# Drosophila melanogaster E3 ubiquitin-protein ligase HRD1 (sip3)

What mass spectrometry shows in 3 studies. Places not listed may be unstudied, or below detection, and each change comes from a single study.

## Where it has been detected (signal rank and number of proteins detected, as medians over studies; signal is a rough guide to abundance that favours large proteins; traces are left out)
  male accessory gland: #920 of 1600 (1 study)
  testis: #3000 of 5700 (1 study)
  S2R+ cells: #2700 of 4200 (1 study)